Pseudomonas putida dinG, ATP-dependent DNA helicase DinG [Q88NS9]

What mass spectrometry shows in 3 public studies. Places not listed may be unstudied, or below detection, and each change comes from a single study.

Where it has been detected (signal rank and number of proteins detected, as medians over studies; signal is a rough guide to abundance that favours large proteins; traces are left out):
cultured cells	#1600 of 3000 (2 studies, 730 to 2400)

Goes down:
Pseudomonas putida KT2440 CRISPRi strains engineered for isoprenol production; CRISPRi PP_0812+PP_0813 vs control strain: 3-fold (n=3)

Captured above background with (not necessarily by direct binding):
Pseudomonas putida KT2440 cells labeled in situ and enriched on streptavidin; PQQ2 probe vs native PQQ: 2.2-fold (n=4)